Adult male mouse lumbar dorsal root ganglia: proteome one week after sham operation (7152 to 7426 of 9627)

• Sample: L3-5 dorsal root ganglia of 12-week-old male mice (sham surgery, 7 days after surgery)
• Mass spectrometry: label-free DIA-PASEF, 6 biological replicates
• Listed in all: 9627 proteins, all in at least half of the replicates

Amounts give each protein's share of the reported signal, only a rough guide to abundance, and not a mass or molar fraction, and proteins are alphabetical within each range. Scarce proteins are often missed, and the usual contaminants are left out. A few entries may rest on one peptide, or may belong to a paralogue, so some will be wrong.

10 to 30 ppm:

| Gene | Protein |
| --- | --- |
| A4galt | Lactosylceramide 4-alpha-galactosyltransferase |
| Aatf | Protein AATF |
| Adat1 | tRNA-specific adenosine deaminase 1 |
| Agpat2 | 1-acyl-sn-glycerol-3-phosphate acyltransferase beta |
| Alkbh5 | RNA demethylase ALKBH5 |
| Ano3 | Anoctamin-3 |
| Apbb1ip | Amyloid beta A4 precursor protein-binding family B member 1-interacting protein |
| Apom | Apolipoprotein M |
| Appbp2 | Amyloid protein-binding protein 2 |
| Arhgap6 | Rho GTPase-activating protein 6 |
| Asic3 | Acid-sensing ion channel 3 |
| Astn1 | Astrotactin-1 |
| Atat1 | Alpha-tubulin N-acetyltransferase 1 |
| Atf7ip | Activating transcription factor 7-interacting protein 1 |
| Atpaf2 | ATP synthase mitochondrial F1 complex assembly factor 2 |
| Atxn1 | Ataxin-1 |
| Aven | Cell death regulator Aven |
| B3galnt1 | UDP-GalNAc:beta-1,3-N-acetylgalactosaminyltransferase 1 |
| Bace1 | Beta-secretase 1 |
| Bap18 |  |
| Bmerb1 | bMERB domain-containing protein 1 |
| Brd7 | Bromodomain-containing protein 7 |
| Brf1 | Transcription factor IIIB 90 kDa subunit |
| Cacna2d2 | Voltage-dependent calcium channel subunit alpha-2/delta-2 |
| Cacul1 | CDK2-associated and cullin domain-containing protein 1 |
| Ccnt1 | Cyclin-T1 |
| Cd93 | Complement component C1q receptor |
| Cdk19/Cdk8 | Cyclin-dependent kinase 19 |
| Cdkal1 | Threonylcarbamoyladenosine tRNA methylthiotransferase |
| Cebpz | CCAAT/enhancer-binding protein zeta |
| Chd2 | Chromodomain-helicase-DNA-binding protein 2 |
| Clstn3 | Calsyntenin-3 |
| Clvs2 | Clavesin-2 |
| Cnnm2 | Metal transporter CNNM2 |
| Cox16 | Cytochrome c oxidase assembly protein COX16 homolog, mitochondrial |
| Cthrc1 | Collagen triple helix repeat-containing protein 1 |
| Ctso | Cathepsin O |
| Ctu1 | Cytoplasmic tRNA 2-thiolation protein 1 |
| Ddx41 | Probable ATP-dependent RNA helicase DDX41 |
| Ddx47 | Probable ATP-dependent RNA helicase DDX47 |
| Dennd3 | DENN domain-containing protein 3 |
| Dgkq | Diacylglycerol kinase theta |
| Dnaaf10 | Dynein axonemal assembly factor 10 |
| Dpy19l4 | Probable C-mannosyltransferase DPY19L4 |
| Dusp14 | Dual specificity protein phosphatase 14 |
| Ear1/Ear2 | Eosinophil cationic protein 1 |
| Ebf2 | Transcription factor COE2 |
| Egflam | Pikachurin |
| Eps8l2 | Epidermal growth factor receptor kinase substrate 8-like protein 2 |
| Erc2 | ERC protein 2 |
| Esf1 | ESF1 homolog |
| Fam168a | Protein FAM168A |
| Fap | Prolyl endopeptidase FAP |
| Fbxo21 | F-box only protein 21 |
| Fnip1 | Folliculin-interacting protein 1 |
| Gab2 | GRB2-associated-binding protein 2 |
| Glcci1 | Glucocorticoid-induced transcript 1 protein |
| Gng11 | Guanine nucleotide-binding protein G(I)/G(S)/G(O) subunit gamma-11 |
| Gnptab | N-acetylglucosamine-1-phosphotransferase subunits alpha/beta |
| Gpc3 | Glypican-3 |
| Gpn3 | GPN-loop GTPase 3 |
| Gpr158 | Metabotropic glycine receptor |
| Gpr180 | Integral membrane protein GPR180 |
| Grik1 | Glutamate receptor ionotropic, kainate 1 |
| Gse1 | Genetic suppressor element 1 |
| Gucy1a1 | Guanylate cyclase soluble subunit alpha-1 |
| H2-DMb1 | Class II histocompatibility antigen, M beta 1 chain |
| H2bu2 | H2B.U histone 2 |
| Hook1 | Protein Hook homolog 1 |
| Ift27 | Intraflagellar transport protein 27 homolog |
| Ino80 | Chromatin-remodeling ATPase INO80 |
| Ino80c | INO80 complex subunit C |
| Ints10 | Integrator complex subunit 10 |
| Irak1 | Interleukin-1 receptor-associated kinase 1 |
| Itga2b | Integrin alpha-IIb |
| Kcnq2 | Potassium voltage-gated channel subfamily KQT member 2 |
| Kctd7 | BTB/POZ domain-containing protein KCTD7 |
| Kmt2b | Histone-lysine N-methyltransferase 2B |
| L3hypdh | Trans-L-3-hydroxyproline dehydratase |
| Lage3 | EKC/KEOPS complex subunit Lage3 |
| Lats1 | Serine/threonine-protein kinase LATS1 |
| Lhfpl6 | LHFPL tetraspan subfamily member 6 protein |
| Lmod1 | Leiomodin-1 |
| Lrig2 | Leucine-rich repeats and immunoglobulin-like domains protein 2 |
| Lrrc4c | Leucine-rich repeat-containing protein 4C |
| Lsm3 | U6 snRNA-associated Sm-like protein LSm3 |
| Map3k11 | Mitogen-activated protein kinase kinase kinase 11 |
| Map9 | Microtubule-associated protein 9 |
| Mapkapk5 | MAP kinase-activated protein kinase 5 |
| Mb21d2 | Nucleotidyltransferase MB21D2 |
| Mbd1 | Methyl-CpG-binding domain protein 1 |
| Med16 | Mediator of RNA polymerase II transcription subunit 16 |
| Med22 | Mediator of RNA polymerase II transcription subunit 22 |
| Med23 | Mediator of RNA polymerase II transcription subunit 23 |
| Med4 | Mediator of RNA polymerase II transcription subunit 4 |
| Mettl1 | tRNA (guanine-N(7)-)-methyltransferase |
| Mgat1 | Alpha-1,3-mannosyl-glycoprotein 2-beta-N-acetylglucosaminyltransferase |
| Micall1 | MICAL-like protein 1 |
| Morc2a | ATPase MORC2A |
| Mpeg1 | Macrophage-expressed gene 1 protein |
| Mppe1 | Metallophosphoesterase 1 |
| Msantd4 | Myb/SANT-like DNA-binding domain-containing protein 4 |
| Myo1g | Unconventional myosin-Ig |
| Nfkbib | NF-kappa-B inhibitor beta |
| Nfx1 | Transcriptional repressor NF-X1 |
| Nfyc | Nuclear transcription factor Y subunit gamma |
| Nlrp4a | NACHT, LRR and PYD domains-containing protein 4A |
| Nuak1 | NUAK family SNF1-like kinase 1 |
| Oard1 | ADP-ribose glycohydrolase OARD1 |
| P2ry1 | P2Y purinoceptor 1 |
| Pde4a/Pde4d | 3',5'-cyclic-AMP phosphodiesterase 4A |
| Pigo | GPI ethanolamine phosphate transferase 3, catalytic subunit |
| Pik3cb | Phosphatidylinositol 4,5-bisphosphate 3-kinase catalytic subunit beta isoform |
| Pla2g6 | 85/88 kDa calcium-independent phospholipase A2 |
| Plekhg2 | Pleckstrin homology domain-containing family G member 2 |
| Plpp7 | Inactive phospholipid phosphatase 7 |
| Pole3 | DNA polymerase epsilon subunit 3 |
| Poll | DNA polymerase lambda |
| Polr3c | DNA-directed RNA polymerase III subunit RPC3 |
| Ppan | Suppressor of SWI4 1 homolog |
| Ppp1r3e | Protein phosphatase 1 regulatory subunit 3E |
| Ppp1r3f | Protein phosphatase 1 regulatory subunit 3F |
| Ppp2r2b | Serine/threonine-protein phosphatase 2A 55 kDa regulatory subunit B beta isoform |
| Ppp2r2c | Serine/threonine-protein phosphatase 2A 55 kDa regulatory subunit B gamma isoform |
| Prkcz | Protein kinase C zeta type |
| Prr15 | Proline-rich protein 15 |
| Prss28/Prss48/Tpsb2 | Serine protease 28 |
| Ptcd2 | Pentatricopeptide repeat-containing protein 2, mitochondrial |
| Ptpn4 | Tyrosine-protein phosphatase non-receptor type 4 |
| Pyhin1 | Pyrin and HIN domain-containing protein 1 |
| R3hdm2 | R3H domain-containing protein 2 |
| Rbl2 | Retinoblastoma-like protein 2 |
| Rcan2 | Calcipressin-2 |
| Rcbtb2 | RCC1 and BTB domain-containing protein 2 |
| Rcor1 | REST corepressor 1 |
| Rel | Proto-oncogene c-Rel |
| Reln | Reelin |
| Rfc5 | Replication factor C subunit 5 |
| Rilp | Rab-interacting lysosomal protein |
| Riox1 | Ribosomal oxygenase 1 |
| Ripk2 | Receptor-interacting serine/threonine-protein kinase 2 |
| Rnaseh2b | Ribonuclease H2 subunit B |
| Rnaset2a/Rnaset2b | Ribonuclease T2-A |
| Rnd3 | Rho-related GTP-binding protein RhoE |
| Rnf145 | RING finger protein 145 |
| Rrp8 | Ribosomal RNA-processing protein 8 |
| Runx1 | Runt-related transcription factor 1 |
| Rxfp1 | Relaxin receptor 1 |
| Samd4a | Protein Smaug homolog 1 |
| Sdk1 | Protein sidekick-1 |
| Sema5a | Semaphorin-5A |
| Sema6d | Semaphorin-6D |
| Setd1b | Histone-lysine N-methyltransferase SETD1B |
| Slc38a1 | Sodium-coupled neutral amino acid symporter 1 |
| Slitrk2 | SLIT and NTRK-like protein 2 |
| Snip1 | Smad nuclear-interacting protein 1 |
| Snrk | SNF-related serine/threonine-protein kinase |
| Ssh2 | Protein phosphatase Slingshot homolog 2 |
| St3gal6 | Type 2 lactosamine alpha-2,3-sialyltransferase |
| Sv2a | Synaptic vesicle glycoprotein 2A |
| Tada1 | Transcriptional adapter 1 |
| Tbp | TATA-box-binding protein |
| Tenm3 | Teneurin-3 |
| Tent4b | Terminal nucleotidyltransferase 4B |
| Th | Tyrosine 3-monooxygenase |
| Thbs2 | Thrombospondin-2 |
| Tmem258 | Dolichyl-diphosphooligosaccharide--protein glycosyltransferase subunit TMEM258 |
| Tmub2 | Transmembrane and ubiquitin-like domain-containing protein 2 |
| Tox4 | TOX high mobility group box family member 4 |
| Tpbgl | Trophoblast glycoprotein-like |
| Tpd52l1 | Tumor protein D53 |
| Traf2 | TNF receptor-associated factor 2 |
| Trim44 | Tripartite motif-containing protein 44 |
| Tspan13 | Tetraspanin-13 |
| Ttc26 |  |
| Ttc9b | Tetratricopeptide repeat protein 9B |
| Tti1 | TELO2-interacting protein 1 homolog |
| Ube2s | Ubiquitin-conjugating enzyme E2 S |
| Ulk2 | Serine/threonine-protein kinase ULK2 |
| Unk | RING finger protein unkempt homolog |
| Uqcc5 | Ubiquinol-cytochrome c reductase complex assembly factor 5 |
| Urb1 | Nucleolar pre-ribosomal-associated protein 1 |
| Zdhhc9 | Palmitoyltransferase ZDHHC9 |
| Zmynd11 | Zinc finger MYND domain-containing protein 11 |
| Zrsr1 |  |

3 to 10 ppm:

| Gene | Name |
| --- | --- |
| Adcyap1 | Pituitary adenylate cyclase-activating polypeptide |
| Adgrl2 | Adhesion G protein-coupled receptor L2 |
| Amigo3 | Amphoterin-induced protein 3 |
| Anapc10 | Anaphase-promoting complex subunit 10 |
| Angel2 | Protein angel homolog 2 |
| Ankrd27 | Ankyrin repeat domain-containing protein 27 |
| Astn2 | Astrotactin-2 |
| Azi2 | 5-azacytidine-induced protein 2 |
| Azin2 | Antizyme inhibitor 2 |
| Bag4 | BAG family molecular chaperone regulator 4 |
| Bmpr1a | Bone morphogenetic protein receptor type-1A |
| Bok | Bcl-2-related ovarian killer protein |
| Camta1 | Calmodulin-binding transcription activator 1 |
| Ccndbp1 | Cyclin-D1-binding protein 1 |
| Cdo1 | Cysteine dioxygenase type 1 |
| Ces1d | Carboxylesterase 1D |
| Chst10 | Carbohydrate sulfotransferase 10 |
| Churc1 | Protein Churchill |
| Clec1a | C-type lectin domain family 1 member A |
| Comp | Cartilage oligomeric matrix protein |
| Crcp | DNA-directed RNA polymerase III subunit RPC9 |
| Cxxc1 | CXXC-type zinc finger protein 1 |
| Ddx51 | ATP-dependent RNA helicase DDX51 |
| Ddx54 | ATP-dependent RNA helicase DDX54 |
| Dhx33 | ATP-dependent RNA helicase DHX33 |
| Dnajc15 | DnaJ homolog subfamily C member 15 |
| Dph7 | Diphthine methyltransferase |
| Faxc | Failed axon connections homolog |
| Fbxo4 | F-box only protein 4 |
| Fem1aa | Protein fem-1 homolog A-A |
| Fgd4 | FYVE, RhoGEF and PH domain-containing protein 4 |
| Foxk2 | Forkhead box protein K2 |
| Fuom | Fucose mutarotase |
| Gabrb1/Gabrb3 | Gamma-aminobutyric acid receptor subunit beta-1 |
| Gmfg | Glia maturation factor gamma |
| Gnptg | N-acetylglucosamine-1-phosphotransferase subunit gamma |
| Gpr37 | Prosaposin receptor GPR37 |
| Gtpbp2 | GTP-binding protein 2 |
| Hcfc2 | Host cell factor 2 |
| Helb | DNA helicase B |
| Hps5 | BLOC-2 complex member HPS5 |
| Ing4 | Inhibitor of growth protein 4 |
| Ints12 | Integrator complex subunit 12 |
| Ints14 | Integrator complex subunit 14 |
| Irf2 | Interferon regulatory factor 2 |
| L3mbtl3 | Lethal(3)malignant brain tumor-like protein 3 |
| Med12 | Mediator of RNA polymerase II transcription subunit 12 |
| Megf10 | Multiple epidermal growth factor-like domains protein 10 |
| Mettl17 | Ribosome assembly protein METTL17, mitochondrial |
| Mnat1 | CDK-activating kinase assembly factor MAT1 |
| Nacc1 | Nucleus accumbens-associated protein 1 |
| Ncf1 | Neutrophil cytosol factor 1 |
| Ncor1 | Nuclear receptor corepressor 1 |
| Negr1 | Neuronal growth regulator 1 |
| Nr2c1 | Nuclear receptor subfamily 2 group C member 1 |
| Oas1a | 2'-5'-oligoadenylate synthase 1A |
| Pard6a/Pard6b/Pard6g | Partitioning defective 6 homolog alpha |
| Pex12 | Peroxisome assembly protein 12 |
| Pipox | Peroxisomal sarcosine oxidase |
| Pkig | cAMP-dependent protein kinase inhibitor gamma |
| Plekhf2 | Pleckstrin homology domain-containing family F member 2 |
| Polrmt | DNA-directed RNA polymerase, mitochondrial |
| Prorp | Mitochondrial ribonuclease P catalytic subunit |
| Rab29 | Ras-related protein Rab-7L1 |
| Rasl10b | Ras-like protein family member 10B |
| Rasl12 | Ras-like protein family member 12 |
| Rgl1 | Ral guanine nucleotide dissociation stimulator-like 1 |
| Rrp1b | Ribosomal RNA processing protein 1 homolog B |
| Sdc1 | Syndecan-1 |
| Sephs2 | Selenide, water dikinase 2 |
| Slc7a7 | Y+L amino acid transporter 1 |
| Synpo2 | Synaptopodin-2 |
| Syt10/Syt3/Syt6 | Synaptotagmin-10 |
| Tab3 | TGF-beta-activated kinase 1 and MAP3K7-binding protein 3 |
| Tdp2 | Tyrosyl-DNA phosphodiesterase 2 |
| Tgfbr1 | TGF-beta receptor type-1 |
| Tm7sf3 | Transmembrane 7 superfamily member 3 |
| Tmem101 | Transmembrane protein 101 |
| Tmem59 | Transmembrane protein 59 |
| Trpc3 | Short transient receptor potential channel 3 |
| Tspyl1 | Testis-specific Y-encoded-like protein 1 |
| Ttc8 | Tetratricopeptide repeat protein 8 |
| Txlng | Gamma-taxilin |
| Ube2d2b | Ubiquitin-conjugating enzyme E2 D2B |
| Ulk1 | Serine/threonine-protein kinase ULK1 |
| Usp11 | Ubiquitin carboxyl-terminal hydrolase 11 |
| Wsb2 | WD repeat and SOCS box-containing protein 2 |
| Xiap | E3 ubiquitin-protein ligase XIAP |
| Zfhx3 | Zinc finger homeobox protein 3 |
| Zscan26 | Zinc finger and SCAN domain-containing protein 26 |